Title: Root phototropism protein 2 (RPT2) in Arabidopsis thaliana

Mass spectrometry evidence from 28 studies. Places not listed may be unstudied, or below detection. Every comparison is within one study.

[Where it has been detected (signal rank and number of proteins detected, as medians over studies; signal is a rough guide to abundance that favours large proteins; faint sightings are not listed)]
leaf epidermis (Arabidopsis thaliana with Fusarium graminearum)	no. 1100 of 3600 (1 study)
rosette	no. 1200 of 3600 (2 studies, 980 to 1400)
leaf epidermis	no. 1400 of 3700 (1 study)
leaf	no. 1500 of 3100 (1 study)
seedling	no. 1800 of 4500 (10 studies, middle half 1700 to 1900)
shoot	no. 2100 of 4400 (3 studies, 830 to 2200)
whole plant	no. 2500 of 5600 (4 studies, 2000 to 4600)

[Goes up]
10 mM KNO3 vs 1 mM KNO3, in anac mutant — roots of 11-day-old Arabidopsis thaliana seedlings — 1.6-fold (n=3)
24 h white light vs 0 h (etiolated) — whole seedlings of Arabidopsis thaliana Col-0 grown 3 days in the dark — 4.9-fold (n=3)
72 h white light vs 0 h (etiolated) — whole seedlings of Arabidopsis thaliana Col-0 grown 3 days in the dark — 5.8-fold (n=3)
96 h white light vs 0 h (etiolated) — whole seedlings of Arabidopsis thaliana Col-0 grown 3 days in the dark — 4.6-fold (n=3)
heterozygous uS10c deletion vs wild type — 3-day-old Arabidopsis thaliana seedlings — 3.6-fold (n=3)

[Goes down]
ciaf1-1 mutant vs wild type Col-0 — leaves of mature rosette of Arabidopsis thaliana — 1.3-fold (n=2)
pNHP1 line vs wild type — leaves of 28-day-old Arabidopsis thaliana plants — 1.5-fold (n=3)
pNHP2 line vs wild type — leaves of 28-day-old Arabidopsis thaliana plants — 1.6-fold (n=3)
150 mM NaCl for 2 days vs untreated, in Col-0 — seedlings of Arabidopsis thaliana Col-0 — 3.5-fold (n=3)
var1-1 mutant vs wild type, under cold stress at 12 °C — whole Arabidopsis thaliana plants — quantified only in WT cold (n=3)

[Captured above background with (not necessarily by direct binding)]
CASP1-TurboID vs cytosolic TurboID — streptavidin pull-downs from roots of Arabidopsis thaliana seedlings fed biotin — 20-fold (n=3)
BIN2-YFP-TurboID vs YFP-YFP-TurboID proximity labeling — transgenic Arabidopsis thaliana seedlings expressing TurboID fusions, grown 16 days on 14N or 15N medium — 62-fold (n=2)
AHA-labelled click enrichment vs no-AHA control — click-enriched newly synthesized proteins from Arabidopsis thaliana seedlings — 5.5-fold (n=4)
TurboID-YFP-LTI6b pull-down vs untagged rhm1-1 background — streptavidin pull-downs from biotin-treated rhm1-1 mutant seedlings expressing TurboID-YFP-LTI6b vs streptavidin pull-downs from biotin-treated rhm1-1 mutant seedlings without TurboID construct — 39-fold (n=3)
NRL5-miniTurbo pull-down vs promoter-only YFP-miniTurbo, both on control plates — miniTurbo proximity-labelling pull-downs from Arabidopsis thaliana seedlings — 4.3-fold (n=6)
NRL5-miniTurbo pull-down vs promoter-only YFP-miniTurbo, both under low water potential — miniTurbo proximity-labelling pull-downs from Arabidopsis thaliana seedlings — 4.1-fold (n=4)
NRL5 P335L-miniTurbo pull-down vs promoter-only YFP-miniTurbo, both on control plates — miniTurbo proximity-labelling pull-downs from Arabidopsis thaliana seedlings — 4.9-fold (n=6)